**SULT4A1 – Sulfotransferase 4A1 in Homo sapiens [Q9BR01]**

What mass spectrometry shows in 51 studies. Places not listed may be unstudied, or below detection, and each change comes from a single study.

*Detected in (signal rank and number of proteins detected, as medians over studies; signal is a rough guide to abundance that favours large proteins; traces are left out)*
- premotor cortex	no. 750 of 3700 (1 study)
- substantia nigra	no. 950 of 4800 (3 studies, 910 to 1800)
- entorhinal cortex	no. 960 of 4800 (1 study)
- CA1 region of hippocampus	no. 1100 of 5300 (1 study)
- frontal cortex	no. 960 of 3900 (4 studies, 770 to 1900)
- perirhinal cortex	no. 1100 of 4900 (1 study)
- iPSC-derived dopaminergic neurons	no. 1700 of 8800 (1 study)
- dorsolateral prefrontal cortex	no. 1000 of 2800 (1 study)
- parietal cortex	no. 1200 of 3700 (1 study)
- temporal lobe	no. 1400 of 3800 (1 study)
- olfactory bulb	no. 1200 of 2700 (1 study)
- brainstem	no. 1700 of 4000 (1 study)
- cerebral cortex	no. 2000 of 5500 (5 studies, 1100 to 2500)
- temporal cortex	no. 1900 of 4800 (2 studies, 1700 to 2000)
- white matter	no. 1800 of 3600 (3 studies, 1400 to 2400)
- prefrontal cortex	no. 2100 of 5100 (2 studies, 780 to 3500)
- brain	no. 2100 of 4900 (4 studies, 810 to 4000)
- iPSC-derived neurons	no. 2500 of 6800 (4 studies, 2000 to 4000)
- sensorimotor cortex	no. 1900 of 3200 (1 study)
- hippocampus	no. 2200 of 4200 (3 studies, 1300 to 2700)
- middle temporal gyrus	no. 1900 of 3200 (1 study)
- cerebellum	no. 2000 of 3300 (3 studies, 1500 to 2100)
- induced neurons	no. 3000 of 7600 (3 studies, 1400 to 3800)
- dentate gyrus	no. 2400 of 4900 (1 study)
- hippocampal graft (Homo sapiens with Mus musculus)	no. 3100 of 7600 (1 study)
- occipital cortex	no. 2200 of 3800 (1 study)
- midbrain organoids	no. 2900 of 6300 (1 study)
- iPSC-derived midbrain dopaminergic neurons	no. 3000 of 6800 (2 studies, 2800 to 3200)
- motor cortex	no. 2000 of 3000 (1 study)
- iPSC-derived neuronal cells	no. 3800 of 7600 (1 study)
- cortical organoids	no. 3500 of 5500 (2 studies, 3000 to 4000)

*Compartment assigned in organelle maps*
- cytosol	iNeurons

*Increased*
- day 43 vs day 0 of differentiation [human cerebral organoids derived from stem cells]: 2.6x (n=4)
- day 70 vs day 0 of differentiation [human cerebral organoids derived from stem cells]: 3.7x (n=4)
- day 120 vs day 0 of differentiation [human cerebral organoids derived from stem cells]: 4.5x (n=4)
- cortical organoids (IDMA medium) vs undifferentiated iPSCs [10-week cortical organoids differentiated from human induced pluripotent stem cells vs human induced pluripotent stem cells (UCLiOO017-A-1 line)]: quantified only in IDMA organoid (n=3)
- cortical organoids (BrainPhys medium) vs undifferentiated iPSCs [10-week cortical organoids differentiated from human induced pluripotent stem cells vs human induced pluripotent stem cells (UCLiOO017-A-1 line)]: quantified only in BrainPhys organoid (n=3)
- Ngn2-induced neurons (18 days) vs hiPSCs [human hiPSC-derived Ngn2-induced neurons vs human hiPSCs]: 21x (n=2)
- day 4 vs day 0 of neuronal differentiation [H9 human embryonic stem cells differentiating into induced neurons by NGN2 induction]: 1.5x (n=2)
- day 6 vs day 0 of neuronal differentiation [H9 human embryonic stem cells differentiating into induced neurons by NGN2 induction]: 5.1x (n=2)
- day 8 vs day 0 of neuronal differentiation [H9 human embryonic stem cells differentiating into induced neurons by NGN2 induction]: 17x (n=2)
- day 10 vs day 0 of neuronal differentiation [H9 human embryonic stem cells differentiating into induced neurons by NGN2 induction]: 28x (n=2)
- day 12 vs day 0 of neuronal differentiation [H9 human embryonic stem cells differentiating into induced neurons by NGN2 induction]: 33x (n=2)
- 9 days of differentiation vs undifferentiated iPSCs [human iPSC-derived NGN2-induced glial-free excitatory neurons (igNeurons) differentiated from iPSCs]: quantified only in Day 9 (n=3)
- day 40 neurons vs undifferentiated iPSCs [human iPSC-derived NGN2-induced glial-free excitatory neurons (igNeurons) differentiated from iPSCs]: quantified only in Day 40 (n=3)
- day 7 of neuronal induction vs undifferentiated iPSCs [human iPSC-derived cells carrying doxycycline-inducible NGN2, cultured feeder-free]: quantified only in Day 7 neurons (n=3)
- day 14 of neuronal induction vs undifferentiated iPSCs [human iPSC-derived cells carrying doxycycline-inducible NGN2, cultured feeder-free]: quantified only in Day 14 neurons (n=3)
- day 7 of neuronal differentiation vs undifferentiated iPSCs [human KOLF2.1J iPSCs differentiated into neurons in culture]: quantified only in day 7 (n=5)
- day 10 of neuronal differentiation vs undifferentiated iPSCs [human KOLF2.1J iPSCs differentiated into neurons in culture]: quantified only in day 10 (n=5)
- day 14 of neuronal differentiation vs undifferentiated iPSCs [human KOLF2.1J iPSCs differentiated into neurons in culture]: quantified only in day 14 (n=5)
- day 21 of neuronal differentiation vs undifferentiated iPSCs [human KOLF2.1J iPSCs differentiated into neurons in culture]: quantified only in day 21 (n=5)
- day 28 of neuronal differentiation vs undifferentiated iPSCs [human KOLF2.1J iPSCs differentiated into neurons in culture]: quantified only in day 28 (n=5)
- day 15 of differentiation vs day 0, wild type [human LUHMES cells differentiated towards neurons in culture]: quantified only in WT day 15 (n=3)
- day 60 vs day 40 [intact dorsal forebrain-enriched telencephalic organoids grown from human H9 embryonic stem cells]: 1.7x (n=3)
- day 90 vs day 60 [intact dorsal forebrain-enriched telencephalic organoids grown from human H9 embryonic stem cells]: 1.4x (n=3)

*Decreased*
- day 1 vs day 0 of neuronal differentiation [H9 human embryonic stem cells differentiating into induced neurons by NGN2 induction]: 2x (n=2)
- day 120 vs day 40 in hSYN1::dTomato+ neurons [hSYN1::dTomato-positive cells FACS-sorted from telencephalic organoids grown from human H9 dual reporter stem cells]: 1.4x (n=3)

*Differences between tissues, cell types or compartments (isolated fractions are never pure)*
- isolated cerebral vessels vs bulk cortical tissue [cortical brain tissue of healthy adult humans]: 6.8x lower (n=4)